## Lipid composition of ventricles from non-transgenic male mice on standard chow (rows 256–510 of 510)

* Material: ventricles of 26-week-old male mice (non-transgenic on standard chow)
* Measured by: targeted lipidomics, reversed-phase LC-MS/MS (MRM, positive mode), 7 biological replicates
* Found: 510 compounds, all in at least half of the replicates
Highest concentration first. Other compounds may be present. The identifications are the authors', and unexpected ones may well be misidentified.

Rank	Compound
256	PI 17:0_20:4
257	PC 16:1_18:2
258	SM 16:1;O2/24:1
259	PC 38:7
260	Cer 18:1;O2/18:0
261	PE P-18:0/22:4
262	PC 15-MHDA_22:6
263	DG 18:2_20:4
264	PC 42:8
265	SM 42:4
266	PC O-18:1/18:2
267	CE 20:3
268	PC 33:2
269	DG 14:0_18:2
270	CE 17:0
271	CE 22:6;O
272	PE P-20:0/20:4
273	CE 17:1
274	PE P-18:1/18:1
275	TG O-54:3
276	PE 16:0_16:0
277	PC 42:9
278	PE 20:0_20:4
279	PS 38:5
280	PC 15:0_20:3
281	PC 42:10
282	Cer 17:1;O2/22:0
283	PE P-20:0/18:1
284	SM 18:2;O2/23:0
285	PE O-18:0/22:5
286	PA 36:3
287	PE P-20:0/18:2
288	PE 15-MHDA_22:6
289	CE 20:4;O
290	SM 18:2;O2/16:0
291	TG O-50:2
292	PE O-18:0/20:4
293	PE P-16:0/20:5
294	PE O-16:0/20:4
295	PI 20:0_20:4
296	LPC 22:6;O
297	PC 42:6
298	DE 16:0
299	PE 16:0_16:1
300	LPI 18:2
301	PC 34:2;O
302	PC P-36:3
303	PC 44:12
304	TG O-52:1
305	CE 22:5
306	PC P-18:0/20:4
307	SM 17:1;O2/24:1
308	TG O-54:4
309	SM 18:2;O2/24:0
310	PA 36:1
311	PC 18:2_20:5
312	PIP 38:4
313	Cer 18:0;O2/22:0
314	SM 17:1;O2/16:0
315	PC 15:0_20:4
316	PE P-18:0/20:5
317	GM3 18:1;O2/18:0
318	Sphingosine
319	PC O-18:1/18:1
320	PC 42:5
321	PI 34:0
322	PC 15-MHDA_18:1
323	PC 20:0_20:4
324	LPE P-16:0
325	PE O-34:1
326	PE 17:0_18:2
327	LPC O-16:0
328	PE P-17:0/20:4
329	SM 43:1;O2
330	PE 16:1_20:4
331	PE P-16:0/20:3
332	PE P-18:1/22:4
333	CE 18:0
334	HexCer 18:1;O2/24:0
335	CE 20:0
336	PC O-18:0/18:2
337	PE 16:0_18:3
338	PC O-18:0/18:1
339	TG O-54:2
340	LPC 16:1
341	LPC P-16:0
342	PC 16:1_20:4
343	PC P-18:1/18:1
344	SM 40:3;O2
345	PC O-18:0/20:4
346	Cer 18:0;O2/24:0
347	Cer 17:1;O2/24:1
348	CE 24:0
349	PE O-16:0/22:4
350	GM3 18:1;O2/24:1
351	LPE P-18:0
352	Cer 18:0;O2/16:0
353	HexCer 18:1;O2/22:0
354	LPC 20:3
355	PA 36:4
356	SM 43:2;O2
357	PE 16:0_20:5
358	SM 18:0;O2/22:0
359	PC 15-MHDA_20:4
360	Cer 17:1;O2/24:0
361	PC 28:0
362	LPC 17:0
363	PC O-40:5
364	PI 17:0_18:2
365	PC P-18:0/18:2
366	LPC 19:0
367	DE 20:5
368	Cer 18:0;O2/24:1
369	PE 17:0_18:1
370	SM 40:4;O2
371	LPE P-18:1
372	PC O-36:5
373	PC 15-MHDA_18:2
374	SM 19:1;O2/24:1
375	PE 16:1_18:2
376	GM3 18:2;O2/24:1
377	PC O-16:0/20:3
378	SM 37:2;O2
379	Cer 18:1;O2/26:0
380	PC 14:0_20:4
381	PC 36:4;O
382	PE P-20:1/20:4
383	PE P-18:0/20:3
384	LPC 20:0
385	PE O-16:0/18:2
386	PE O-18:1/18:2
387	SM 41:0;O2
388	PC P-16:0/16:1
389	CE 22:0
390	CE 20:1
391	PI 16:0_16:0
392	PC P-16:0/20:5
393	LPC 20:1
394	LPC 22:4
395	PC P-17:0/20:4
396	DG 18:1_20:5
397	Cer 18:1;O/22:0
398	LPC 17:1
399	PC P-35:2
400	PI 16:0_16:1
401	PI 39:6
402	PI 17:0_18:1
403	Cer 17:1;O2/23:0
404	LPC O-18:1
405	PC O-36:0
406	CE 20:2
407	PC 42:2
408	PC 40:7
409	HexCer 18:1;O2/24:1
410	PC O-16:0/18:0
411	SM 18:1;O2/14:0 or SM 16:1;O2/16:0
412	LPC 20:4;O
413	LPC 18:3
414	PE P-18:1/20:5
415	Cer 18:1;O/20:0
416	PE P-18:0/18:3
417	TG O-52:0
418	PE P-16:0/18:3
419	PC O-32:2
420	PC P-15:0/20:4
421	PC 31:1
422	Cer 16:1;O2/24:0
423	PC 17:1_18:2
424	Cer 20:1;O2/24:0
425	SM 44:1;O2
426	Cer 20:1;O2/26:0
427	GM3 18:1;O2/16:0
428	Cer 18:0;O2/18:0
429	CE 24:1
430	Hex3Cer 18:1;O2/22:0
431	Cer 20:1;O2/22:0
432	LPC 14:0
433	DE 22:6
434	DE 18:1
435	PC P-16:0/18:3
436	PE 15-MHDA_18:2
437	PE O-36:5
438	CE 22:4
439	PC O-32:1
440	SM 44:2;O2
441	PC 42:3
442	DE 18:2
443	Hex2Cer 18:1;O2/24:1
444	HexCer 18:1;O2/20:0
445	LPC 20:2
446	PC P-42:5
447	PE O-16:0/20:3
448	PA 40:6
449	Cer 18:0;O/20:0
450	LPC O-18:0
451	LPC P-18:1
452	Cer 18:1;O/24:1
453	Cer 19:1;O2/24:0
454	Hex3Cer 18:1;O2/24:1
455	PC 34:5
456	PC 42:4
457	LPC 19:1
458	LPC 24:0
459	PC P-16:0/14:0
460	PC O-42:4
461	Cer 18:1;O/24:0
462	CE 22:1
463	Cer 18:0;O/22:0
464	Hex3Cer 18:1;O2/24:0
465	Hex3Cer 18:1;O2/18:0
466	Cer 17:1;O2/16:0
467	Hex3Cer 18:1;O2/16:0
468	CAR 24:0;OH
469	DE 20:4
470	PC 44:5
471	SM 18:2;O2/18:1
472	CAR 18:1;OH
473	LPC P-18:0
474	PC O-42:6
475	LPC 22:1
476	HexCer 18:1;O2/18:0
477	PC O-34:4
478	SM 18:2;O2/17:0
479	PC 44:4
480	SM 44:3;O2
481	PC O-44:6
482	LPC O-20:0
483	PC P-44:5
484	PC O-42:7
485	PC O-42:5
486	PC 36:6
487	Cer 18:0;O/24:1
488	Cer 18:0;O/24:0
489	CAR 18:0;OH
490	SM 16:1;O2/19:0
491	LPC 20:5
492	LPC 15-MHDA
493	PC 35:5
494	PC P-20:0/20:4
495	SM 34:3;O2
496	HexCer 18:2;O2/22:0
497	CAR 18:1
498	LPC O-22:0
499	CAR 24:0
500	CAR 16:0
501	CAR 18:0
502	SM 18:2;O2/14:0
503	PC O-46:8
504	SM 18:0;O2/14:0
505	SM 17:1;O2/14:0
506	LPC O-24:1
507	CAR 24:1;OH
508	LPC 26:0
509	LPC O-22:1
510	CAR 24:1